# Gallus gallus Peptidylprolyl isomerase (FKBP10)

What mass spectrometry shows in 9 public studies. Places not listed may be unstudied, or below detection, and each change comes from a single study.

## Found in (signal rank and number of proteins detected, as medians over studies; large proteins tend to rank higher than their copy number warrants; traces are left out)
• embryonic fibroblasts: rank 120 of 2300 (1 study)
• chondrogenic micromass culture: rank 430 of 5900 (1 study)
• skeletal muscle: rank 310 of 1000 (1 study)
• DT40 cells: rank 870 of 6100 (1 study)
• bursa of Fabricius (Gallus gallus with Reticuloendotheliosis virus): rank 1700 of 5600 (1 study)
• midbrain: rank 2100 of 5800 (1 study)
• liver: rank 2000 of 3300 (2 studies, 610 to 3400)
• brain: rank 3400 of 6300 (1 study)

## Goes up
• day 15 vs day 1 of chondrogenic culture [chondrogenic micromass cultures from chicken embryonic limb bud chondroprogenitor cells]: 5x (n=3)
• day 6 vs day 1 of chondrogenic culture [chondrogenic micromass cultures from chicken embryonic limb bud chondroprogenitor cells]: 4.1x (n=3)

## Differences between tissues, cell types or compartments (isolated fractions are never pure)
• migrasomes (collagen) vs cell body [Gallus gallus embryo cells]: 3.4x higher (n=3)
• migrasomes (trypsin) vs cell body [Gallus gallus embryo cells]: 3x higher (n=2)